Title: Cer 18:2;O/22:0

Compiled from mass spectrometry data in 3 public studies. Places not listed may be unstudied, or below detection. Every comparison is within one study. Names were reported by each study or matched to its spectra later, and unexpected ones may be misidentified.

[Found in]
- subcutaneous adipose tissue (Homo sapiens)	1 study
- visceral adipose tissue (Homo sapiens)	1 study
- CD8+ T cells (Mus musculus)	1 study
- liver (Mus musculus)	1 study
- brain (Mus musculus)	1 study

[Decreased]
- phosphoethanolamine (3 days) vs control medium, in activated OT-I CD8+ T cells from mice expanded in culture: 2.2× (n=5)
- phosphoethanolamine (5 days) vs control medium, in activated OT-I CD8+ T cells from mice expanded in culture: 1.7× (n=5)